**N-acetylglucosamine-6-sulfatase (GNS), Bos taurus**

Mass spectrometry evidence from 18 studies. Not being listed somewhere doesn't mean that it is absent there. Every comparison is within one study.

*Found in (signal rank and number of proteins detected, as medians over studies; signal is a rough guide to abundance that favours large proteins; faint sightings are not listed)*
• rumen wall [#77 of 560 (1 study)]
• corpus luteum [#370 of 1700 (1 study)]
• myoblasts [#670 of 4800 (1 study)]
• oocytes [#340 of 700 (2 studies, 280 to 400)]
• 8-12 cell embryo [#540 of 1600 (1 study)]
• granulosa cells [#890 of 4100 (1 study)]
• 4-6 cell embryo [#580 of 1600 (1 study)]
• liver [#420 of 720 (1 study)]
• embryo [#670 of 1700 (1 study)]
• blastocyst [#800 of 2200 (2 studies, 760 to 840)]
• testis [#1300 of 4400 (1 study)]
• vitreous humor [#690 of 1200 (1 study)]
• cumulus cells [#950 of 2100 (1 study)]
• kidney [#1500 of 5200 (1 study)]
• arcuate nucleus [#1700 of 4300 (1 study)]
• anterior pituitary [#1600 of 3800 (1 study)]
• rumen epithelium [#1500 of 3000 (1 study)]
• sperm [#1400 of 2500 (1 study)]
• MDBK cells (Bos taurus with Caprine alphaherpesvirus 1) [#2000 of 3100 (1 study)]
• MDBK cells [#2100 of 3100 (1 study)]

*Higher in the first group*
• estrous cycle day 8-12 vs day 5-7 [corpus luteum of German Fleckvieh dairy cows]: 1.7x (n=8)
• conventional differentiation medium vs undifferentiated myoblasts in myoblast medium [primary bovine myoblast lines derived from skeletal muscle and expanded in culture]: 2x (n=2)